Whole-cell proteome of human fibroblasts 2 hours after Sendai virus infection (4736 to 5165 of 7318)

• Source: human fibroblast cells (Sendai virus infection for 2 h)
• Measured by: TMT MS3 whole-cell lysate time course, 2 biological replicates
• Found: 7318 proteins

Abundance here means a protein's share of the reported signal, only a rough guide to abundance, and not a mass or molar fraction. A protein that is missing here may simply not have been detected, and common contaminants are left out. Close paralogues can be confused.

Secernin-2 (SCRN2): 42 ppm; BLOC-2 complex member HPS6 (HPS6): 42 ppm; RING1 and YY1-binding protein (RYBP): 42 ppm; Centromere protein V (CENPV): 42 ppm; Transcription factor SPT20 homolog (SUPT20H): 42 ppm; Adenylate kinase isoenzyme 6 (AK6): 42 ppm; Nucleolar complex protein 4 homolog (NOC4L): 42 ppm; EKC/KEOPS complex subunit TP53RK (TP53RK): 42 ppm; E3 ubiquitin-protein ligase RNF113A (RNF113A): 42 ppm; Neuralized-like protein 4 (NEURL4): 42 ppm; ER lumen protein-retaining receptor 3 (KDELR3): 42 ppm; E3 ubiquitin-protein ligase RNF220 (RNF220): 41 ppm; Chondroitin sulfate N-acetylgalactosaminyltransferase 2 (CSGALNACT2): 41 ppm; Myelin protein zero-like protein 1 (MPZL1): 41 ppm.
Cilia- and flagella-associated protein 410 (CFAP410): 41 ppm; c-Myc-binding protein (MYCBP): 41 ppm; COP9 signalosome complex subunit 7b (COPS7B): 41 ppm; Ras-related protein Rab-12 (RAB12): 41 ppm; Dihydroorotate dehydrogenase (quinone), mitochondrial (DHODH): 41 ppm; Nucleoporin Nup43 (NUP43): 41 ppm; Endonuclease G, mitochondrial (ENDOG): 41 ppm; TBC1 domain family member 24 (TBC1D24): 41 ppm; Metalloreductase STEAP3 (STEAP3): 41 ppm; E3 ubiquitin-protein ligase ARIH2 (ARIH2): 41 ppm; Actin-binding protein WASF3 (WASF3): 41 ppm; Poly [ADP-ribose] polymerase 2 (PARP2): 41 ppm; Succinate dehydrogenase cytochrome b560 subunit, mitochondrial (SDHC): 41 ppm; Intraflagellar transport protein 80 homolog (IFT80): 41 ppm.
A disintegrin and metalloproteinase with thrombospondin motifs 2 (ADAMTS2): 41 ppm; Ribosome biogenesis protein NSA2 homolog (NSA2): 41 ppm; DNA-3-methyladenine glycosylase (MPG): 41 ppm; WD repeat domain phosphoinositide-interacting protein 4 (WDR45): 41 ppm; Non-homologous end joining factor IFFO1 (IFFO1): 41 ppm; RNA-binding motif, single-stranded-interacting protein 1 (RBMS1): 41 ppm; Triacylglycerol hydrolase DDHD2 (DDHD2): 41 ppm; E3 ubiquitin-protein ligase ZFP91 (ZFP91): 41 ppm; G2/mitotic-specific cyclin-B2 (CCNB2): 41 ppm; Alpha-mannosidase 2C1 (MAN2C1): 41 ppm; NADH dehydrogenase [ubiquinone] 1 beta subcomplex subunit 7 (NDUFB7): 41 ppm; Aryl hydrocarbon receptor nuclear translocator (ARNT): 41 ppm; SWI/SNF-related matrix-associated actin-dependent regulator of chromatin subfamily D member 3 (SMARCD3): 41 ppm; Ribonuclease H2 subunit B (RNASEH2B): 41 ppm.
Ras-related protein Rab-33B (RAB33B): 41 ppm; Calcium/calmodulin-dependent protein kinase type IV (CAMK4): 41 ppm; Forkhead box protein K2 (FOXK2): 41 ppm; Copper-transporting ATPase 1 (ATP7A): 41 ppm; Sentrin-specific protease 7 (SENP7): 41 ppm; E3 ubiquitin-protein ligase TRIM65 (TRIM65): 41 ppm; Trinucleotide repeat-containing gene 6C protein (TNRC6C): 41 ppm; Acyl-CoA 6-desaturase (FADS2): 41 ppm; Type 1 phosphatidylinositol 4,5-bisphosphate 4-phosphatase (PIP4P1): 41 ppm; Ubiquitin-conjugating enzyme E2 R1 (CDC34): 41 ppm; Diacylglycerol kinase eta (DGKH): 40 ppm; Alpha- and gamma-adaptin-binding protein p34 (AAGAB): 40 ppm; Glutathione S-transferase C-terminal domain-containing protein (GSTCD): 40 ppm; Ashwin (C2orf49): 40 ppm.
Integrator complex subunit 2 (INTS2): 40 ppm; Very long chain fatty acid elongase 5 (ELOVL5): 40 ppm; Mismatch repair endonuclease PMS2 (PMS2): 40 ppm; NADH dehydrogenase [ubiquinone] 1 alpha subcomplex subunit 13 (NDUFA13): 40 ppm; Band 4.1-like protein 1 (EPB41L1): 40 ppm; Spindle and kinetochore-associated protein 3 (SKA3): 40 ppm; Melanoma-associated antigen D4 (MAGED4): 40 ppm; Splicing factor Cactin (CACTIN): 40 ppm; Embryonal Fyn-associated substrate (EFS): 40 ppm; Cytochrome c oxidase subunit NDUFA4 (NDUFA4): 40 ppm; VIP36-like protein (LMAN2L): 40 ppm; BCAS3 microtubule associated cell migration factor (BCAS3): 40 ppm; Nck-associated protein 5-like (NCKAP5L): 40 ppm; TRPM8 channel-associated factor 2 (TCAF2): 40 ppm.
Cytosolic Fe-S cluster assembly factor NUBP2 (NUBP2): 40 ppm; N-acetyltaurine hydrolase (PTER): 40 ppm; Outer dense fiber protein 2 (ODF2): 40 ppm; Transcription factor E2-alpha (TCF3): 40 ppm; Histamine H1 receptor (HRH1): 40 ppm; Proteasome inhibitor PI31 subunit (PSMF1): 40 ppm; Isocitrate dehydrogenase [NAD] subunit gamma, mitochondrial (IDH3G): 40 ppm; Exopolyphosphatase PRUNE1 (PRUNE1): 40 ppm; Exportin-6 (XPO6): 40 ppm; Mitogen-activated protein kinase 9 (MAPK9): 40 ppm; WASP homolog-associated protein with actin, membranes and microtubules (WHAMM): 40 ppm; Histidine--tRNA ligase, mitochondrial (HARS2): 40 ppm; Angio-associated migratory cell protein (AAMP): 40 ppm; Proline-rich protein 11 (PRR11): 40 ppm.
CGG triplet repeat-binding protein 1 (CGGBP1): 40 ppm; Non-structural maintenance of chromosomes element 3 homolog (NSMCE3): 40 ppm; Multifunctional methyltransferase subunit TRM112-like protein (TRMT112): 40 ppm; Ubiquitin carboxyl-terminal hydrolase 40 (USP40): 40 ppm; GPI-anchor transamidase (PIGK): 40 ppm; NAD(P)H oxidoreductase RTN4IP1, mitochondrial (RTN4IP1): 40 ppm; DNA repair endonuclease XPF (ERCC4): 40 ppm; Multiple coagulation factor deficiency protein 2 (MCFD2): 40 ppm; Pre-mRNA-splicing factor 38A (PRPF38A): 40 ppm; Protein MGARP (MGARP): 40 ppm; Uncharacterized protein C6orf47 (C6orf47): 40 ppm; Protein C-mannosyl-transferase DPY19L1 (DPY19L1): 40 ppm; Something about silencing protein 10 (UTP3): 40 ppm; Urokinase plasminogen activator surface receptor (PLAUR): 40 ppm.
Coiled-coil domain-containing protein 92 (CCDC92): 40 ppm; Ecotropic viral integration site 5 protein homolog (EVI5): 40 ppm; Plexin-A2 (PLXNA2): 40 ppm; Serine/threonine-protein kinase RIO3 (RIOK3): 40 ppm; Armadillo repeat-containing protein 1 (ARMC1): 40 ppm; Mitotic checkpoint serine/threonine-protein kinase BUB1 (BUB1): 40 ppm; Secretory carrier-associated membrane protein 3 (SCAMP3): 40 ppm; Mitogen-activated protein kinase kinase kinase 4 (MAP3K4): 40 ppm; F-box/WD repeat-containing protein 5 (FBXW5): 40 ppm; Phosphatidylinositol 4-phosphate 5-kinase type-1 alpha (PIP5K1A): 40 ppm; Cyclin-dependent kinase 16 (CDK16): 40 ppm; Myotubularin-related protein 12 (MTMR12): 40 ppm; C-terminal-binding protein 1 (CTBP1): 40 ppm; BolA-like protein 2 (BOLA2): 39 ppm.
V-type proton ATPase subunit G 1 (ATP6V1G1): 39 ppm; Cyclic AMP-responsive element-binding protein 1 (CREB1): 39 ppm; NGFI-A-binding protein 1 (NAB1): 39 ppm; Zinc finger homeobox protein 3 (ZFHX3): 39 ppm; Protein yippee-like 5 (YPEL5): 39 ppm; ATP synthase F(1) complex subunit epsilon, mitochondrial (ATP5F1E): 39 ppm; Striatin-interacting protein 2 (STRIP2): 39 ppm; Small nuclear ribonucleoprotein F (SNRPF): 39 ppm; Transcription initiation factor TFIID subunit 2 (TAF2): 39 ppm; [Pyruvate dehydrogenase (acetyl-transferring)] kinase isozyme 1, mitochondrial (PDK1): 39 ppm; m7GpppN-mRNA hydrolase (DCP2): 39 ppm; Polycomb protein SUZ12 (SUZ12): 39 ppm; Transcription factor Sp3 (SP3): 39 ppm; PDZ domain-containing protein 8 (PDZD8): 39 ppm.
CCAAT/enhancer-binding protein beta (CEBPB): 39 ppm; Mitogen-activated protein kinase-binding protein 1 (MAPKBP1): 39 ppm; Protein DDI1 homolog 2 (DDI2): 39 ppm; Phosphoprotein associated with glycosphingolipid-enriched microdomains 1 (PAG1): 39 ppm; DnaJ homolog subfamily C member 5 (DNAJC5): 39 ppm; Protein Hikeshi (HIKESHI): 39 ppm; Chondroitin sulfate synthase 2 (CHPF): 39 ppm; Large ribosomal subunit protein mL66 (MRPS18A): 39 ppm; Centromere protein U (CENPU): 39 ppm; Formin-1 (FMN1): 39 ppm; Meiosis regulator and mRNA stability factor 1 (MARF1): 39 ppm; Glutaredoxin-1 (GLRX): 39 ppm; Alpha-1-syntrophin (SNTA1): 39 ppm; Phosphatidylinositol 5-phosphate 4-kinase type-2 alpha (PIP4K2A): 39 ppm.
tRNA (carboxymethyluridine(34)-5-O)-methyltransferase ALKBH8 (ALKBH8): 39 ppm; LIM domain-binding protein 3 (LDB3): 39 ppm; Uncharacterized protein KIAA1143 (KIAA1143): 39 ppm; tRNA-splicing endonuclease subunit Sen34 (TSEN34): 39 ppm; Lymphocyte function-associated antigen 3 (CD58): 39 ppm; Guanine nucleotide-binding protein G(i) subunit alpha-3 (GNAI3): 39 ppm; Vesicle-associated membrane protein 5 (VAMP5): 39 ppm; Ephrin-B2 (EFNB2): 39 ppm; Mitochondrial potassium channel (CCDC51): 39 ppm; Sepiapterin reductase (SPR): 39 ppm; Caspase-2 (CASP2): 39 ppm; Ribosome-recycling factor, mitochondrial (MRRF): 39 ppm; DNA polymerase epsilon subunit 3 (POLE3): 39 ppm; Synaptophysin-like protein 1 (SYPL1): 39 ppm.
SH3 domain-binding protein 2 (SH3BP2): 39 ppm; FAS-associated death domain protein (FADD): 39 ppm; Sorting nexin-13 (SNX13): 39 ppm; dCTP pyrophosphatase 1 (DCTPP1): 39 ppm; Guanine nucleotide-binding protein-like 3-like protein (GNL3L): 39 ppm; SH3 domain-binding protein 5-like (SH3BP5L): 39 ppm; DNA damage-binding protein 2 (DDB2): 39 ppm; tRNA (32-2'-O)-methyltransferase regulator THADA (THADA): 39 ppm; Cysteine protease ATG4B (ATG4B): 39 ppm; Zinc finger protein RFP (TRIM27): 38 ppm; Genetic suppressor element 1 (GSE1): 38 ppm; Ran-binding protein 6 (RANBP6): 38 ppm; Secretory carrier-associated membrane protein 2 (SCAMP2): 38 ppm; Rap guanine nucleotide exchange factor 1 (RAPGEF1): 38 ppm.
Origin recognition complex subunit 4 (ORC4): 38 ppm; CWF19-like protein 2 (CWF19L2): 38 ppm; DNA-directed RNA polymerase III subunit RPC6 (POLR3F): 38 ppm; Rab9 effector protein with kelch motifs (RABEPK): 38 ppm; Programmed cell death 1 ligand 2 (PDCD1LG2): 38 ppm; DNA-directed RNA polymerases I, II, and III subunit RPABC3 (POLR2H): 38 ppm; BCL2/adenovirus E1B 19 kDa protein-interacting protein 3-like (BNIP3L): 38 ppm; Casein kinase I isoform epsilon (CSNK1E): 38 ppm; Dymeclin (DYM): 38 ppm; Adenosine 5'-monophosphoramidase HINT3 (HINT3): 38 ppm; Replication protein A 32 kDa subunit (RPA2): 38 ppm; Cytoplasmic phosphatidylinositol transfer protein 1 (PITPNC1): 38 ppm; Coiled-coil domain-containing protein 97 (CCDC97): 38 ppm; AP-4 complex subunit mu-1 (AP4M1): 38 ppm.
Interferon-stimulated 20 kDa exonuclease-like 2 (ISG20L2): 38 ppm; Cilia- and flagella-associated protein 298 (CFAP298): 38 ppm; Histone deacetylase complex subunit SAP30 (SAP30): 38 ppm; Glutamine amidotransferase-like class 1 domain-containing protein 1 (GATD1): 38 ppm; Membrane-associated tyrosine- and threonine-specific cdc2-inhibitory kinase (PKMYT1): 38 ppm; Transmembrane protein 230 (TMEM230): 38 ppm; Homeobox protein Meis2 (MEIS2): 38 ppm; Collagen and calcium-binding EGF domain-containing protein 1 (CCBE1): 38 ppm; Adaptin ear-binding coat-associated protein 1 (NECAP1): 38 ppm; Golgi-associated plant pathogenesis-related protein 1 (GLIPR2): 38 ppm; Protein tyrosine phosphatase type IVA 1 (PTP4A1): 38 ppm; Diphosphoinositol polyphosphate phosphohydrolase 3-beta (NUDT11): 38 ppm; Acyl-coenzyme A thioesterase 11 (ACOT11): 38 ppm; Protein cereblon (CRBN): 38 ppm.
Forkhead box protein O3 (FOXO3): 38 ppm; SWI/SNF-related matrix-associated actin-dependent regulator of chromatin subfamily E member 1-related (HMG20B): 38 ppm; Mitochondrial transcription rescue factor 1 (MTRES1): 38 ppm; Zinc finger CCHC domain-containing protein 17 (ZCCHC17): 38 ppm; tRNA (adenine(58)-N(1))-methyltransferase catalytic subunit TRMT61A (TRMT61A): 38 ppm; Non-structural maintenance of chromosomes element 4 homolog A (NSMCE4A): 38 ppm; Zinc finger and BTB domain-containing protein 7A (ZBTB7A): 38 ppm; 7-methylguanosine phosphate-specific 5'-nucleotidase (NT5C3B): 38 ppm; Rho-related GTP-binding protein RhoE (RND3): 38 ppm; Large ribosomal subunit protein mL65 (MRPS30): 38 ppm; Large ribosomal subunit protein bL20m (MRPL20): 38 ppm; Armadillo repeat-containing protein 10 (ARMC10): 38 ppm; Large ribosomal subunit protein uL3m (MRPL3): 38 ppm; Deoxyhypusine hydroxylase (DOHH): 38 ppm.
Mitochondrial import receptor subunit TOM5 homolog (TOMM5): 38 ppm; Vesicle transport protein GOT1B (GOLT1B): 38 ppm; Metaxin-1 (MTX1): 37 ppm; Leucine-rich repeat-containing protein 15 (LRRC15): 37 ppm; E3 ubiquitin-protein ligase CHFR (CHFR): 37 ppm; Dual specificity mitogen-activated protein kinase kinase 7 (MAP2K7): 37 ppm; GH3 domain-containing protein (GHDC): 37 ppm; Serine/threonine-protein kinase SIK2 (SIK2): 37 ppm; WD repeat-containing protein 41 (WDR41): 37 ppm; Peptidyl-prolyl cis-trans isomerase FKBP5 (FKBP5): 37 ppm; UPF0729 protein C18orf32 (C18orf32): 37 ppm; Ribosomal protein S6 kinase alpha-4 (RPS6KA4): 37 ppm; EKC/KEOPS complex subunit GON7 (GON7): 37 ppm; Ribosome production factor 1 (RPF1): 37 ppm.
Ribosomal RNA processing protein 36 homolog (RRP36): 37 ppm; Epsilon-sarcoglycan (SGCE): 37 ppm; tRNA (guanine-N(7)-)-methyltransferase (METTL1): 37 ppm; AP-5 complex subunit zeta-1 (AP5Z1): 37 ppm; DNA replication complex GINS protein PSF2 (GINS2): 37 ppm; LYR motif-containing protein 4 (LYRM4): 37 ppm; Glycoprotein-N-acetylgalactosamine 3-beta-galactosyltransferase 1 (C1GALT1): 37 ppm; Lethal(3)malignant brain tumor-like protein 3 (L3MBTL3): 37 ppm; Interferon-inducible double-stranded RNA-dependent protein kinase activator A (PRKRA): 37 ppm; Mitochondrial import inner membrane translocase subunit Tim10 B (TIMM10B): 37 ppm; Serum paraoxonase/arylesterase 2 (PON2): 37 ppm; Collagen alpha-1(IV) chain (COL4A1): 37 ppm; Ankyrin repeat and SAM domain-containing protein 1A (ANKS1A): 37 ppm; SAP30-binding protein (SAP30BP): 37 ppm.
Keratinocyte-associated transmembrane protein 2 (KCT2): 37 ppm; Refilin-B (RFLNB): 37 ppm; Paired mesoderm homeobox protein 2B (PHOX2B): 37 ppm; Sorting nexin-16 (SNX16): 37 ppm; Diacylglycerol kinase zeta (DGKZ): 37 ppm; E3 SUMO-protein ligase ZBED1 (ZBED1): 37 ppm; 6-phosphofructo-2-kinase/fructose-2,6-bisphosphatase 3 (PFKFB3): 37 ppm; Putative peptidyl-tRNA hydrolase PTRHD1 (PTRHD1): 37 ppm; Solute carrier family 15 member 4 (SLC15A4): 37 ppm; Slit homolog 3 protein (SLIT3): 37 ppm; Phosducin-like protein (PDCL): 37 ppm; Histone H1.1 (H1-1): 37 ppm; ELMO domain-containing protein 2 (ELMOD2): 37 ppm; Tetratricopeptide repeat protein 7B (TTC7B): 37 ppm.
Suppressor of SWI4 1 homolog (PPAN): 37 ppm; Small ribosomal subunit protein uS14 (RPS29): 37 ppm; Bifunctional coenzyme A synthase (COASY): 37 ppm; Host cell factor 2 (HCFC2): 37 ppm; KH domain-containing, RNA-binding, signal transduction-associated protein 3 (KHDRBS3): 37 ppm; Ankyrin repeat and IBR domain-containing protein 1 (ANKIB1): 37 ppm; Glucoside xylosyltransferase 1 (GXYLT1): 37 ppm; Zinc finger protein 618 (ZNF618): 37 ppm; Synaptotagmin-like protein 2 (SYTL2): 37 ppm; Zinc finger protein 512B (ZNF512B): 37 ppm; Upstream-binding protein 1 (UBP1): 37 ppm; TIMELESS-interacting protein (TIPIN): 37 ppm; Periostin (POSTN): 37 ppm; Leucine-rich repeat-containing protein 20 (LRRC20): 37 ppm.
Sortilin (SORT1): 37 ppm; ERO1-like protein beta (ERO1B): 37 ppm; COMM domain-containing protein 10 (COMMD10): 37 ppm; Serine/threonine-protein kinase Nek4 (NEK4): 37 ppm; WD repeat and FYVE domain-containing protein 2 (WDFY2): 36 ppm; Protocadherin Fat 4 (FAT4): 36 ppm; Inactive rhomboid protein 1 (RHBDF1): 36 ppm; Calsyntenin-1 (CLSTN1): 36 ppm; RNA-binding motif protein, X-linked-like-3 (RBMXL3): 36 ppm; Disheveled-associated activator of morphogenesis 1 (DAAM1): 36 ppm; Guanine nucleotide-exchange factor SEC12 (PREB): 36 ppm; E3 ubiquitin-protein ligase RNF13 (RNF13): 36 ppm; Golgin subfamily A member 7 (GOLGA7): 36 ppm; Probable RNA/DNA demethylase ALKBH6 (ALKBH6): 36 ppm.
Serine/threonine-protein kinase TBK1 (TBK1): 36 ppm; Large ribosomal subunit protein mL43 (MRPL43): 36 ppm; Suppressor of tumorigenicity 7 protein (ST7): 36 ppm; Putative protein-lysine deacylase ABHD14B (ABHD14B): 36 ppm; Interferon gamma receptor 1 (IFNGR1): 36 ppm; Creatine kinase B-type (CKB): 36 ppm; tRNA (guanine(10)-N(2))-methyltransferase TRMT11 (TRMT11): 36 ppm; Very-long-chain (3R)-3-hydroxyacyl-CoA dehydratase 2 (HACD2): 36 ppm; RNA demethylase ALKBH5 (ALKBH5): 36 ppm; Mitochondrial import inner membrane translocase subunit Tim9 (TIMM9): 36 ppm; RISC-loading complex subunit TARBP2 (TARBP2): 36 ppm; Chondroitin sulfate synthase 1 (CHSY1): 36 ppm; Nucleolus and neural progenitor protein (NEPRO): 36 ppm; Septin-6 (SEPTIN6): 36 ppm.
Inositol hexakisphosphate and diphosphoinositol-pentakisphosphate kinase 1 (PPIP5K1): 36 ppm; Nuclear envelope integral membrane protein 1 (NEMP1): 36 ppm; GDP-fucose protein O-fucosyltransferase 4 (FUT11): 36 ppm; Integrator complex subunit 11 (INTS11): 36 ppm; Roquin-1 (RC3H1): 36 ppm; Paired mesoderm homeobox protein 1 (PRRX1): 36 ppm; Transmembrane protein 65 (TMEM65): 36 ppm; UPF0415 protein C7orf25 (C7orf25): 36 ppm; Junction-mediating and -regulatory protein (JMY): 36 ppm; Centlein (CNTLN): 36 ppm; Centriole and centriolar satellite protein OFD1 (OFD1): 36 ppm; UV radiation resistance-associated gene protein (UVRAG): 36 ppm; Calcium/calmodulin-dependent protein kinase kinase 2 (CAMKK2): 36 ppm; Malonyl-CoA-acyl carrier protein transacylase, mitochondrial (MCAT): 36 ppm.
Protein arginine N-methyltransferase 9 (PRMT9): 36 ppm; Receptor expression-enhancing protein 4 (REEP4): 36 ppm; Interferon regulatory factor 9 (IRF9): 36 ppm; Ubiquitin-conjugating enzyme E2 T (UBE2T): 36 ppm; Activating transcription factor 7-interacting protein 1 (ATF7IP): 36 ppm; snRNA-activating protein complex subunit 4 (SNAPC4): 36 ppm; ADP-ribosyl cyclase/cyclic ADP-ribose hydrolase 2 (BST1): 36 ppm; Histone acetyltransferase KAT7 (KAT7): 36 ppm; Cleavage and polyadenylation specificity factor subunit 4 (CPSF4): 36 ppm; Fibroblast growth factor receptor 1 (FGFR1): 36 ppm; COMM domain-containing protein 3 (COMMD3): 36 ppm; Threonine--tRNA ligase 2, cytoplasmic (TARS3): 36 ppm; Mitochondrial fission factor (MFF): 36 ppm; Protein CUSTOS (CUSTOS): 36 ppm.
Ribosomal RNA small subunit methyltransferase NEP1 (EMG1): 36 ppm; 5-hydroxymethyl-dUMP N-hydrolase (DNPH1): 36 ppm; Adenosine 3'-phospho 5'-phosphosulfate transporter 1 (SLC35B2): 36 ppm; Zinc transporter ZIP6 (SLC39A6): 36 ppm; Protein phosphatase 1A (PPM1A): 36 ppm; Transcription factor 4 (TCF4): 36 ppm; MAP kinase-activated protein kinase 3 (MAPKAPK3): 36 ppm; 5'-AMP-activated protein kinase subunit beta-2 (PRKAB2): 36 ppm; Sialidase-1 (NEU1): 36 ppm; GPI-anchor transamidase component GPAA1 (GPAA1): 36 ppm; Cobalamin trafficking protein CblD (MMADHC): 36 ppm; Secernin-3 (SCRN3): 36 ppm; Protein kinase C epsilon type (PRKCE): 36 ppm; Ankyrin repeat domain-containing protein 26 (ANKRD26): 36 ppm.
tRNA N(3)-cytidine methyltransferase METTL2A (METTL2A): 36 ppm; HAUS augmin-like complex subunit 6 (HAUS6): 36 ppm; Tetratricopeptide repeat protein 21B (TTC21B): 36 ppm; Pleckstrin homology-like domain family A member 2 (PHLDA2): 36 ppm; Transmembrane protein 201 (TMEM201): 36 ppm; Tyrosine-protein kinase ABL2 (ABL2): 36 ppm; cAMP-dependent protein kinase catalytic subunit alpha (PRKACA): 36 ppm; Ras association domain-containing protein 1 (RASSF1): 35 ppm; Biogenesis of lysosome-related organelles complex 1 subunit 5 (BLOC1S5): 35 ppm; Cytochrome c oxidase assembly factor 4 homolog, mitochondrial (COA4): 35 ppm; Peroxisomal membrane protein 11B (PEX11B): 35 ppm; Ubiquitin-conjugating enzyme E2 variant 2 (UBE2V2): 35 ppm; COMM domain-containing protein 1 (COMMD1): 35 ppm; Transcription initiation factor TFIID subunit 10 (TAF10): 35 ppm.
Intraflagellar transport protein 88 homolog (IFT88): 35 ppm; Reticulophagy regulator 3 (RETREG3): 35 ppm; Sterile alpha motif domain-containing protein 1 (SAMD1): 35 ppm; Esterase OVCA2 (OVCA2): 35 ppm; Mitochondrial peptide methionine sulfoxide reductase (MSRA): 35 ppm; Dual specificity protein phosphatase 3 (DUSP3): 35 ppm; Phosphatidylinositol 4-kinase type 2-beta (PI4K2B): 35 ppm; Transmembrane and coiled-coil domain-containing protein 4 (TMCO4): 35 ppm; Integrator complex subunit 10 (INTS10): 35 ppm; DmX-like protein 2 (DMXL2): 35 ppm; Cilia- and flagella-associated protein 20 (CFAP20): 35 ppm; CDK-activating kinase assembly factor MAT1 (MNAT1): 35 ppm; Proteasome subunit beta type-10 (PSMB10): 35 ppm; Caspase activity and apoptosis inhibitor 1 (CAAP1): 35 ppm.
WAS/WASL-interacting protein family member 1 (WIPF1): 35 ppm; D-glucuronyl C5-epimerase (GLCE): 35 ppm; Pre-mRNA-splicing factor CWC25 homolog (CWC25): 35 ppm; Thiamine-triphosphatase (THTPA): 35 ppm; Short transient receptor potential channel 4 (TRPC4): 35 ppm; Mitochondrial carnitine/acylcarnitine carrier protein (SLC25A20): 35 ppm; Myotubularin-related protein 10 (MTMR10): 35 ppm; Inositol-3-phosphate synthase 1 (ISYNA1): 35 ppm; M-phase phosphoprotein 6 (MPHOSPH6): 35 ppm; ATP-dependent (S)-NAD(P)H-hydrate dehydratase (NAXD): 35 ppm; Histone acetyltransferase KAT6B (KAT6B): 35 ppm; Peroxisomal biogenesis factor 3 (PEX3): 35 ppm; Small ribosomal subunit protein mS33 (MRPS33): 35 ppm; Acyl-CoA (8-3)-desaturase (FADS1): 35 ppm.
Ataxin-1 (ATXN1): 35 ppm; Ras and Rab interactor 3 (RIN3): 35 ppm; Bridge-like lipid transfer protein family member 3A (BLTP3A): 35 ppm; Dysferlin (DYSF): 35 ppm; WD repeat domain-containing protein 83 (WDR83): 35 ppm; Ras-related protein Rab-43 (RAB43): 35 ppm; Dehydrogenase/reductase SDR family member 4 (DHRS4): 35 ppm; U5 small nuclear ribonucleoprotein TSSC4 (TSSC4): 35 ppm; LIM domain-containing protein ajuba (AJUBA): 35 ppm; Pre-B-cell leukemia transcription factor 3 (PBX3): 35 ppm; Mediator of RNA polymerase II transcription subunit 6 (MED6): 35 ppm; Transcription factor AP-2-alpha (TFAP2A): 35 ppm; Arylsulfatase J (ARSJ): 35 ppm; Carboxy-terminal domain RNA polymerase II polypeptide A small phosphatase 1 (CTDSP1): 35 ppm.
Transcription factor IIIA (GTF3A): 35 ppm; Death-associated protein kinase 3 (DAPK3): 35 ppm; Exosome complex component RRP4 (EXOSC2): 35 ppm; ATP-dependent RNA helicase DDX55 (DDX55): 35 ppm; PIN2/TERF1-interacting telomerase inhibitor 1 (PINX1): 35 ppm; Tumor protein p63-regulated gene 1-like protein (TPRG1L): 35 ppm; Ganglioside-induced differentiation-associated protein 1 (GDAP1): 35 ppm; Coiled-coil domain-containing protein 57 (CCDC57): 35 ppm; Ragulator complex protein LAMTOR5 (LAMTOR5): 35 ppm; Amphoterin-induced protein 2 (AMIGO2): 35 ppm; Arylamine N-acetyltransferase 1 (NAT1): 35 ppm; Nicotinamide/nicotinic acid mononucleotide adenylyltransferase 1 (NMNAT1): 35 ppm; Zinc finger protein with KRAB and SCAN domains 1 (ZKSCAN1): 35 ppm; Cyclin-dependent kinase 4 (CDK4): 35 ppm.
Serine-rich coiled-coil domain-containing protein 2 (CCSER2): 35 ppm; NAD-dependent protein deacylase sirtuin-5, mitochondrial (SIRT5): 35 ppm; Caveolin-2 (CAV2): 35 ppm; Nuclear receptor-binding protein 2 (NRBP2): 34 ppm; NTF2-related export protein 2 (NXT2): 34 ppm; ERI1 exoribonuclease 3 (ERI3): 34 ppm; Ral GTPase-activating protein subunit alpha-1 (RALGAPA1): 34 ppm; Small ribosomal subunit protein mS34 (MRPS34): 34 ppm; Intraflagellar transport protein 22 homolog (IFT22): 34 ppm; Serine protease FAM111B (FAM111B): 34 ppm; Cathepsin Z (CTSZ): 34 ppm; Mitochondrial import receptor subunit TOM6 homolog (TOMM6): 34 ppm; Proteasomal ATPase-associated factor 1 (PAAF1): 34 ppm; Nucleoside diphosphate kinase A (NME1): 34 ppm.
Sedoheptulokinase (SHPK): 34 ppm; Lysyl oxidase homolog 1 (LOXL1): 34 ppm; Glioma pathogenesis-related protein 1 (GLIPR1): 34 ppm; HAUS augmin-like complex subunit 5 (HAUS5): 34 ppm; GA-binding protein subunit beta-1 (GABPB1): 34 ppm; SUN domain-containing ossification factor (SUCO): 34 ppm; Ragulator complex protein LAMTOR3 (LAMTOR3): 34 ppm; Tumor necrosis factor alpha-induced protein 8 (TNFAIP8): 34 ppm; Membralin (TMEM259): 34 ppm; Zinc finger protein 280D (ZNF280D): 34 ppm.